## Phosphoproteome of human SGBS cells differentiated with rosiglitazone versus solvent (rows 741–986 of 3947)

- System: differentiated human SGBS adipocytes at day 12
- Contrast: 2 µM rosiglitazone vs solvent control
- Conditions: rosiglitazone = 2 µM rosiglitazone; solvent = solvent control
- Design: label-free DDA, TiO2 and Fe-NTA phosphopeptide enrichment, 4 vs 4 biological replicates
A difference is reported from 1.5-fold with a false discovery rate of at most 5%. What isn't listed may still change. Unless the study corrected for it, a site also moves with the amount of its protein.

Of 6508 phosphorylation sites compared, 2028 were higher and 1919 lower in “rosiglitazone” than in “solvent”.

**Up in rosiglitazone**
gene_name	site	accession	description	fold_change	same_direction_in
NUCKS1	S61	Q9H1E3	Nuclear ubiquitous casein and cyclin-dependent kinase substrate 1	12x	4/4
WIPI2	S388	Q9Y4P8	WD repeat domain phosphoinositide-interacting protein 2	12x	4/4
MVD	S107	P53602	Diphosphomevalonate decarboxylase	12x	4/4
HNRNPK	S379	P61978	Heterogeneous nuclear ribonucleoprotein K	12x	4/4
FOXK1	S213	P85037	Forkhead box protein K1	12x	4/4
ARHGAP20	S46	Q9P2F6	Rho GTPase-activating protein 20	12x	4/4
ACACA	S1259	Q13085	Acetyl-CoA carboxylase 1	12x	4/4
PHKB	S27	Q93100	Phosphorylase b kinase regulatory subunit beta	12x	4/4
CAVIN2	T199	O95810	Caveolae-associated protein 2	12x	4/4
ACACA	T1265	Q13085	Acetyl-CoA carboxylase 1	12x	4/4
PRUNE2	S707	Q8WUY3	Protein prune homolog 2	11x	4/4
ZNF318	S173	Q5VUA4	Zinc finger protein 318	11x	4/4
CD248	T752	Q9HCU0	Endosialin	11x	4/4
CD248	T748	Q9HCU0	Endosialin	11x	4/4
PLIN1	S174	O60240	Perilipin-1	11x	4/4
FABP4	S13	P15090	Fatty acid-binding protein, adipocyte	11x	4/4
FAM53B	S118	Q14153	Protein FAM53B	11x	4/4
SRRM2	S2581	Q9UQ35	Serine/arginine repetitive matrix protein 2	11x	4/4
EPS15L1	S241	Q9UBC2	Epidermal growth factor receptor substrate 15-like 1	11x	4/4
ACACA	S1263	Q13085	Acetyl-CoA carboxylase 1	11x	4/4
HMGCR	S872	P04035	3-hydroxy-3-methylglutaryl-coenzyme A reductase	11x	4/4
PRKAR2B	S83 and/or S85	P31323	cAMP-dependent protein kinase type II-beta regulatory subunit	11x	4/4
WIPI2	S390	Q9Y4P8	WD repeat domain phosphoinositide-interacting protein 2	11x	3/3
YTHDC1	S308	Q96MU7	YTH domain-containing protein 1	11x	4/4
WNK1	S1978	Q9H4A3	Serine/threonine-protein kinase WNK1	11x	4/4
KLC2	S615	Q9H0B6	Kinesin light chain 2	11x	4/4
BCKDHA	S347	P12694	2-oxoisovalerate dehydrogenase subunit alpha, mitochondrial	11x	4/4
PKM	S37	P14618	Pyruvate kinase PKM	11x	4/4
NHERF1	S290	O14745	Na(+)/H(+) exchange regulatory cofactor NHE-RF1	11x	4/4
ACTB	S365	P60709	Actin, cytoplasmic 1	11x	4/4
CAVIN2	S25	O95810	Caveolae-associated protein 2	11x	4/4
PPP1R1B	S42	Q9UD71	Protein phosphatase 1 regulatory subunit 1B	11x	4/4
SRRM2	S2272	Q9UQ35	Serine/arginine repetitive matrix protein 2	11x	4/4
ERCC5	S341	P28715	DNA excision repair protein ERCC-5	10x	4/4
BRF1	T365	Q92994	Transcription factor IIIB 90 kDa subunit	10x	4/4
LUZP1	S659	Q86V48	Leucine zipper protein 1	10x	4/4
ARHGEF6	S684	Q15052	Rho guanine nucleotide exchange factor 6	10x	4/4
CIAPIN1	S215	Q6FI81	Anamorsin	10x	4/4
PRKAA1	T368	Q13131	5'-AMP-activated protein kinase catalytic subunit alpha-1	10x	3/3
DOP1B	T165	Q9Y3R5	Protein DOP1B	10x	4/4
SRRM2	S1188	Q9UQ35	Serine/arginine repetitive matrix protein 2	10x	4/4
CPD	T1370	O75976	Carboxypeptidase D	10x	4/4
PPP1R1B	S45	Q9UD71	Protein phosphatase 1 regulatory subunit 1B	10x	4/4
MIA2	S1255	Q96PC5	Melanoma inhibitory activity protein 2	10x	4/4
EIF4EBP2	S65	Q13542	Eukaryotic translation initiation factor 4E-binding protein 2	10x	4/4
G3BP1	S149	Q13283	Ras GTPase-activating protein-binding protein 1	10x	4/4
PDIA6	S428	Q15084	Protein disulfide-isomerase A6	10x	4/4
FAM171A1	S356 and/or S358	Q5VUB5	Protein FAM171A1	10x	4/4
MPHOSPH8	T84	Q99549	M-phase phosphoprotein 8	10x	4/4
CCS	S267	O14618	Copper chaperone for superoxide dismutase	9.9x	4/4
CDK16	S153	Q00536	Cyclin-dependent kinase 16	9.9x	4/4
AP3B2	S272	Q13367	AP-3 complex subunit beta-2	9.9x	4/4
SLC25A46	T45	Q96AG3	Mitochondrial outer membrane protein SLC25A46	9.9x	4/4
TNKS1BP1	S1476	Q9C0C2	182 kDa tankyrase-1-binding protein	9.9x	4/4
TSC1	T386	Q92574	Hamartin	9.8x	4/4
NUP214	T1021	P35658	Nuclear pore complex protein Nup214	9.7x	4/4
GCFC2	S429 and/or S430	P16383	Intron Large complex component GCFC2	9.7x	4/4
NUCKS1	S58	Q9H1E3	Nuclear ubiquitous casein and cyclin-dependent kinase substrate 1	9.7x	4/4
LPIN1	S453	Q14693	Phosphatidate phosphatase LPIN1	9.6x	4/4
CBL	S486	P22681	E3 ubiquitin-protein ligase CBL	9.6x	4/4
RTN4	S181	Q9NQC3	Reticulon-4	9.6x	4/4
SAC3D1	S402	A6NKF1	SAC3 domain-containing protein 1	9.6x	4/4
SNTB2	S110	Q13425	Beta-2-syntrophin	9.6x	4/4
TPI1	S21	P60174	Triosephosphate isomerase	9.5x	4/4
AAK1	T389	Q2M2I8	AP2-associated protein kinase 1	9.5x	4/4
ACIN1	S895	Q9UKV3	Apoptotic chromatin condensation inducer in the nucleus	9.5x	4/4
HTATSF1	S579	O43719	17S U2 SnRNP complex component HTATSF1	9.5x	4/4
PLIN1	S81	O60240	Perilipin-1	9.4x	4/4
PRP4K	S852	Q13523	Serine/threonine-protein kinase PRP4 homolog	9.3x	4/4
TFG	S197	Q92734	Protein TFG	9.3x	4/4
GPI	S237	P06744	Glucose-6-phosphate isomerase	9.3x	4/4
MVD	S96	P53602	Diphosphomevalonate decarboxylase	9.3x	4/4

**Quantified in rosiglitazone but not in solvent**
symbol	residue	accession	description	replicates_detected
DOCK1	S1756	Q14185	Dedicator of cytokinesis protein 1	4/4
SYNC	S26	Q9H7C4	Syncoilin	4/4
TJP2	S920	Q9UDY2	Tight junction protein 2	4/4
CCNK	S340	O75909	Cyclin-K	4/4
SF3B2	S309	Q13435	Splicing factor 3B subunit 2	4/4
LYSMD1	S99	Q96S90	LysM and putative peptidoglycan-binding domain-containing protein 1	4/4
PTK2	T575	Q05397	Focal adhesion kinase 1	4/4
CAMKK2	S511	Q96RR4	Calcium/calmodulin-dependent protein kinase kinase 2	4/4
SRSF2	S212	Q01130	Serine/arginine-rich splicing factor 2	4/4
TNS1	S1550	Q9HBL0	Tensin-1	4/4
TACC2	S2086 and/or S2088	O95359	Transforming acidic coiled-coil-containing protein 2	4/4
AHNAK	S5298	Q09666	Neuroblast differentiation-associated protein AHNAK	4/4
RPS3A	S236	P61247	Small ribosomal subunit protein eS1	4/4
PRRC2C	T2673	Q9Y520	Protein PRRC2C	4/4
SNX2	T104	O60749	Sorting nexin-2	4/4
TKT	S295	P29401	Transketolase	4/4
PTPN12	S369	Q05209	Tyrosine-protein phosphatase non-receptor type 12	4/4
PRUNE2	S1763	Q8WUY3	Protein prune homolog 2	4/4
KIF1B	S1454	O60333	Kinesin-like protein KIF1B	4/4
PALMD	S384	Q9NP74	Palmdelphin	4/4
FNBP4	S499	Q8N3X1	Formin-binding protein 4	4/4
RAI14	T249	Q9P0K7	Ankycorbin	4/4
NEK9	S978	Q8TD19	Serine/threonine-protein kinase Nek9	4/4
DMXL2	S1984	Q8TDJ6	DmX-like protein 2	4/4
PPIG	S687	Q13427	Peptidyl-prolyl cis-trans isomerase G	4/4
TCF20	S1005	Q9UGU0	Transcription factor 20	4/4
TYRO3	S794 and/or S799	Q06418	Tyrosine-protein kinase receptor TYRO3	4/4
TJP2	T933	Q9UDY2	Tight junction protein 2	4/4
ENTREP3	S358	P81408	Protein ENTREP3	4/4
GTF2A1	S316 and/or S321	P52655	Transcription initiation factor IIA subunit 1	4/4
ACLY	S52	P53396	ATP-citrate synthase	4/4
G3BP2	S141 and/or S149	Q9UN86	Ras GTPase-activating protein-binding protein 2	4/4
AKT1S1	S202 and/or S203	Q96B36	Proline-rich AKT1 substrate 1	4/4
ELOA	T394	Q14241	Elongin-A	4/4
TNIK	S707	Q9UKE5	TRAF2 and NCK-interacting protein kinase	4/4
DENND4A	T1130	Q7Z401	C-myc promoter-binding protein	4/4
RBM39	S127 and/or S129	Q14498	RNA-binding protein 39	4/4
SHROOM1	S133	Q2M3G4	Protein Shroom1	4/4
IRF2BPL	S639	Q9H1B7	Probable E3 ubiquitin-protein ligase IRF2BPL	4/4
LUC7L	S363	Q9NQ29	Putative RNA-binding protein Luc7-like 1	4/4
NHSL1	S1089	Q5SYE7	NHS-like protein 1	4/4
NR1H3	S198	Q13133	Oxysterols receptor LXR-alpha	4/4
BMP2K	S1107	Q9NSY1	BMP-2-inducible protein kinase	4/4
ZYX	T270	Q15942	Zyxin	4/4
RTN4	T856 and/or T858	Q9NQC3	Reticulon-4	4/4
DENND4C	T1216	Q5VZ89	DENN domain-containing protein 4C	4/4
GORASP2	T222	Q9H8Y8	Golgi reassembly-stacking protein 2	4/4
ARFGAP2	S432	Q8N6H7	ADP-ribosylation factor GTPase-activating protein 2	4/4
RABEP1	T480	Q15276	Rab GTPase-binding effector protein 1	4/4
PCDH7	S974	O60245	Protocadherin-7	4/4
BYSL	T164	Q13895	Bystin	4/4
SESN1	S314	Q9Y6P5	Sestrin-1	4/4
DACT3	S520	Q96B18	Dapper homolog 3	4/4
ASCC2	T233	Q9H1I8	Activating signal cointegrator 1 complex subunit 2	4/4
NCOA7	S89	Q8NI08	Nuclear receptor coactivator 7	4/4
NAMPT	S472	P43490	Nicotinamide phosphoribosyltransferase	4/4
GOLGA4	S71	Q13439	Golgin subfamily A member 4	4/4
CHAF1B	S409	Q13112	Chromatin assembly factor 1 subunit B	4/4
SH3PXD2A	S1017	Q5TCZ1	SH3 and PX domain-containing protein 2A	4/4
SH3PXD2A	S1016	Q5TCZ1	SH3 and PX domain-containing protein 2A	4/4
WWP2	S211	O00308	NEDD4-like E3 ubiquitin-protein ligase WWP2	4/4
AHNAK	S3412	Q09666	Neuroblast differentiation-associated protein AHNAK	4/4
PPP1R9B	S192	Q96SB3	Neurabin-2	4/4
HOMEZ	T451	Q8IX15	Homeobox and leucine zipper protein Homez	4/4
SRRM2	S1083	Q9UQ35	Serine/arginine repetitive matrix protein 2	4/4
RCAN1	S163 and/or S167	P53805	Calcipressin-1	4/4
TNKS1BP1	S1158	Q9C0C2	182 kDa tankyrase-1-binding protein	4/4
RFFL	S240	Q8WZ73	E3 ubiquitin-protein ligase rififylin	4/4
AHNAK	S5099	Q09666	Neuroblast differentiation-associated protein AHNAK	4/4
TP53BP1	S366	Q12888	TP53-binding protein 1	4/4
DBNL	S232	Q9UJU6	Drebrin-like protein	4/4
BCL2L13	T374	Q9BXK5	Bcl-2-like protein 13	4/4

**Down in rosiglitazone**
gene	site	protein_id	protein_name	fold_change	same_direction_in
OSBPL3	S251	Q9H4L5	Oxysterol-binding protein-related protein 3	6.3x	4/4
NIBAN1	S581 and/or S582	Q9BZQ8	Protein Niban 1	6.2x	4/4
FAT4	S4702	Q6V0I7	Protocadherin Fat 4	6.2x	4/4
FARP1	S427	Q9Y4F1	FERM, ARHGEF and pleckstrin domain-containing protein 1	6.2x	4/4
GOLIM4	S364	O00461	Golgi integral membrane protein 4	6.2x	2/2
TLN1	S729	Q9Y490	Talin-1	6.2x	2/2
MAPK13	Y129 and/or Y132	O15264	Mitogen-activated protein kinase 13	6.2x	4/4
TOP2B	S1550	Q02880	DNA topoisomerase 2-beta	6.2x	2/2
ARHGAP22	S587	Q7Z5H3	Rho GTPase-activating protein 22	6.1x	2/2
MAP1B	S1254	P46821	Microtubule-associated protein 1B	6.1x	4/4
AHNAK	T5798	Q09666	Neuroblast differentiation-associated protein AHNAK	6.1x	4/4
WAC	S511	Q9BTA9	WW domain-containing adapter protein with coiled-coil	6.1x	4/4
TGFB1I1	S192	O43294	Transforming growth factor beta-1-induced transcript 1 protein	6.1x	4/4
DCAF1	S255	Q9Y4B6	DDB1- and CUL4-associated factor 1	6x	2/2
MTCL1	S232	Q9Y4B5	Microtubule cross-linking factor 1	6x	4/4
ABCC4	T646	O15439	ATP-binding cassette sub-family C member 4	6x	4/4
ARHGAP21	S862	Q5T5U3	Rho GTPase-activating protein 21	6x	4/4
MAP1B	S1881	P46821	Microtubule-associated protein 1B	6x	4/4
MAP1B	T565	P46821	Microtubule-associated protein 1B	6x	4/4
SPIRE1	S523	Q08AE8	Protein spire homolog 1	6x	4/4
C2CD5	S659 and/or S662	Q86YS7	C2 domain-containing protein 5	6x	4/4
SCARF2	S698	Q96GP6	Scavenger receptor class F member 2	6x	4/4
CCDC80	S503	Q76M96	Coiled-coil domain-containing protein 80	6x	4/4
SHROOM4	S664 and/or S665	Q9ULL8	Protein Shroom4	6x	4/4
PTK2	S840	Q05397	Focal adhesion kinase 1	6x	4/4
RTKN	S520	Q9BST9	Rhotekin	5.9x	4/4
MAP1B	S1443	P46821	Microtubule-associated protein 1B	5.9x	4/4
CYBRD1	S262	Q53TN4	Plasma membrane ascorbate-dependent reductase CYBRD1	5.9x	4/4
AHNAK	S5739	Q09666	Neuroblast differentiation-associated protein AHNAK	5.9x	4/4
VCL	T719	P18206	Vinculin	5.9x	4/4
MAP9	S79	Q49MG5	Microtubule-associated protein 9	5.9x	4/4
IGFBP3	S194	P17936	Insulin-like growth factor-binding protein 3	5.9x	4/4
IRS2	T350	Q9Y4H2	Insulin receptor substrate 2	5.8x	4/4
DEPTOR	S299	Q8TB45	DEP domain-containing mTOR-interacting protein	5.8x	3/3
PTK2B	S747 and/or S758	Q14289	Protein-tyrosine kinase 2-beta	5.8x	2/2
PTK2B	S746 and/or T765	Q14289	Protein-tyrosine kinase 2-beta	5.8x	2/2
MAP1B	S1258	P46821	Microtubule-associated protein 1B	5.8x	4/4
PXN	S258	P49023	Paxillin	5.8x	4/4
PARP4	T124	Q9UKK3	Protein mono-ADP-ribosyltransferase PARP4	5.7x	4/4
MAP1B	S561	P46821	Microtubule-associated protein 1B	5.7x	4/4
FNBP1	S296	Q96RU3	Formin-binding protein 1	5.7x	4/4
KCNK2	S366	O95069	Potassium channel subfamily K member 2	5.7x	4/4
PPP1R12A	S422	O14974	Protein phosphatase 1 regulatory subunit 12A	5.7x	2/2
SPART	S393	Q8N0X7	Spartin	5.7x	4/4
PALLD	S1118	Q8WX93	Palladin	5.7x	4/4
PPP1R12A	S695	O14974	Protein phosphatase 1 regulatory subunit 12A	5.6x	4/4
LMO7	S257	Q8WWI1	LIM domain only protein 7	5.6x	4/4
CTNNA1	T658	P35221	Catenin alpha-1	5.6x	2/2
PPP1R12A	S507	O14974	Protein phosphatase 1 regulatory subunit 12A	5.6x	4/4
C9orf50	S382 and/or S383	Q5SZB4	Uncharacterized protein C9orf50	5.6x	4/4
ZYX	S278	Q15942	Zyxin	5.6x	4/4
MECP2	S80	P51608	Methyl-CpG-binding protein 2	5.6x	3/3
OSBPL10	S507	Q9BXB5	Oxysterol-binding protein-related protein 10	5.6x	4/4
JCAD	S694 and/or S696	Q9P266	Junctional cadherin 5-associated protein	5.6x	2/2
MAP1B	S1256	P46821	Microtubule-associated protein 1B	5.6x	4/4
NAV3	S1186	Q8IVL0	Neuron navigator 3	5.6x	4/4
SDF4	T193	Q9BRK5	45 kDa calcium-binding protein	5.6x	4/4
PALLD	S1121	Q8WX93	Palladin	5.5x	4/4
PALLD	S1116	Q8WX93	Palladin	5.5x	4/4
TRA2A	T202	Q13595	Transformer-2 protein homolog alpha	5.5x	4/4
AHNAK	S5780	Q09666	Neuroblast differentiation-associated protein AHNAK	5.5x	4/4
XPC	S94	Q01831	DNA repair protein complementing XP-C cells	5.5x	3/3
UTP14A	S341 and/or S343	Q9BVJ6	U3 small nucleolar RNA-associated protein 14 homolog A	5.5x	3/3
MYO9B	S1356	Q13459	Unconventional myosin-IXb	5.5x	4/4
FANCD2	T566	Q9BXW9	Fanconi anemia group D2 protein	5.5x	4/4
CEP170	S1160	Q5SW79	Centrosomal protein of 170 kDa	5.5x	2/2
CEP170	S1165	Q5SW79	Centrosomal protein of 170 kDa	5.5x	2/2
LMOD1	S12	P29536	Leiomodin-1	5.5x	4/4
SEPTIN6	T418	Q14141	Septin-6	5.5x	4/4
MAP1B	S1262	P46821	Microtubule-associated protein 1B	5.5x	4/4
MAP7D3	S185	Q8IWC1	MAP7 domain-containing protein 3	5.5x	4/4
ALAD	S215	P13716	Delta-aminolevulinic acid dehydratase	5.4x	4/4

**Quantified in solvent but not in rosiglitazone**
gene_name	site	accession	description	replicates_detected
DLC1	S523	Q96QB1	Rho GTPase-activating protein 7	4/4
EEF2K	S470 and/or S474	O00418	Eukaryotic elongation factor 2 kinase	4/4
ITPRID2	S1063	P28290	Protein ITPRID2	4/4
RAB11FIP1	S435	Q6WKZ4	Rab11 family-interacting protein 1	4/4
CHAF1B	S429	Q13112	Chromatin assembly factor 1 subunit B	4/4
RAPH1	S980	Q70E73	Ras-associated and pleckstrin homology domains-containing protein 1	4/4
SNX9	T138	Q9Y5X1	Sorting nexin-9	4/4
JUN	T239	P05412	Transcription factor Jun	4/4
SRRM2	S1064	Q9UQ35	Serine/arginine repetitive matrix protein 2	4/4
LTBP1	S1415	Q14766	Latent-transforming growth factor beta-binding protein 1	4/4
MARCKS	S46	P29966	Myristoylated alanine-rich C-kinase substrate	4/4
CDC42EP2	T137	O14613	Cdc42 effector protein 2	4/4
NRG1	S421	Q02297	Pro-neuregulin-1, membrane-bound isoform	4/4
PPIP5K2	S1171	O43314	Inositol hexakisphosphate and diphosphoinositol-pentakisphosphate kinase 2	4/4
DENND2B	T364 and/or S368	P78524	DENN domain-containing protein 2B	4/4
SLC16A3	S436	O15427	Monocarboxylate transporter 4	4/4
TICAM2	T25 and/or S26	Q86XR7	TIR domain-containing adapter molecule 2	4/4
PRICKLE2	S731	Q7Z3G6	Prickle-like protein 2	4/4
MICAL3	S977	Q7RTP6	[F-actin]-monooxygenase MICAL3	4/4
DENR	S73	O43583	Density-regulated protein	4/4
SACS	S4264	Q9NZJ4	Sacsin	4/4
SHROOM3	S1021	Q8TF72	Protein Shroom3	4/4
PRKD1	S548	Q15139	Serine/threonine-protein kinase D1	4/4
TMPO	S306	P42167	Lamina-associated polypeptide 2, isoforms beta/gamma	4/4
TRPV2	S751	Q9Y5S1	Transient receptor potential cation channel subfamily V member 2	4/4
GRAMD2B	S252	Q96HH9	GRAM domain-containing protein 2B	4/4
MEIS1	S196	O00470	Homeobox protein Meis1	4/4
DAP	S49	P51397	Death-associated protein 1	4/4
SASH1	T689	O94885	SAM and SH3 domain-containing protein 1	4/4
SLC38A10	T772	Q9HBR0	Solute carrier family 38 member 10	4/4